Chlamydomonas reinhardtii CHLRE_09g396438v5 Uncharacterized protein

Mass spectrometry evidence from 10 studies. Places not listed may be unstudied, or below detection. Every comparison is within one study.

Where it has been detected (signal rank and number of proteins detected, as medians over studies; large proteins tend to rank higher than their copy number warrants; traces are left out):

* cultured cells; rank 1300 of 2700 (8 studies, middle half 490 to 1600)

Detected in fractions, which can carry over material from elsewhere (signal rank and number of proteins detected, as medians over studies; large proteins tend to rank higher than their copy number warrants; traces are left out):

* cultured cells, extracellular vesicles; rank 250 of 1400 (1 study)
* cultured cells, membranes; rank 390 of 1800 (1 study)

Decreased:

* phot mutant vs wild type, in Chlamydomonas reinhardtii CC-125 cells grown photoautotrophically in HSM medium under low light: quantified only in wild type (n=3)